## ABCB2 – ABC transporter B family member 2, Arabidopsis thaliana

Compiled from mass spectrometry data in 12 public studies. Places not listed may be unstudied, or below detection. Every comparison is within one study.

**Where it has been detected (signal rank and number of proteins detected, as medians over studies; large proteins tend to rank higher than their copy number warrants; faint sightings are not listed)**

* leaf epidermis | #1000 of 3700 (1 study)
* leaf epidermis (Arabidopsis thaliana with Fusarium graminearum) | #1100 of 3600 (1 study)
* whole plant | #2500 of 10000 (1 study)
* seedling | #3000 of 5600 (4 studies, 2200 to 4200)
* shoot | #3600 of 6100 (2 studies, 2800 to 4400)
* seed | #4500 of 7800 (1 study)

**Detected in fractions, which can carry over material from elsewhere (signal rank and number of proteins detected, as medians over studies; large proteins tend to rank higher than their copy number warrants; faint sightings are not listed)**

* inflorescence, nuclei-enriched extract | #640 of 3200 (1 study)

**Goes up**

* whole seedlings of Arabidopsis thaliana Col-0 grown 3 days in the dark; 72 h white light vs 0 h (etiolated): 5× (n=3)
* whole seedlings of Arabidopsis thaliana Col-0 grown 3 days in the dark; 96 h white light vs 0 h (etiolated): 6.5× (n=3)

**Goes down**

* seeds of Arabidopsis thaliana accession Cvi-0; imbibed (48 h) vs after-ripened seeds, monosomal fraction: 2.5× (n=3)
* Arabidopsis thaliana plants; nitrogen starvation vs control with nitrogen, in atg5 knockout: quantified only in atg5 control (n=4)